## Glycine max LOC100778966, Dynamin GTPase [I1KZR0]

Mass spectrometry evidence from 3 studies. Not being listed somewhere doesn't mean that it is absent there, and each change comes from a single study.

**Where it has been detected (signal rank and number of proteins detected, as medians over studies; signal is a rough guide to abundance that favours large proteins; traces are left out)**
- root	no. 2100 of 5500 (1 study)
- leaf	no. 2600 of 7200 (1 study)
- radicle	no. 1800 of 3100 (1 study)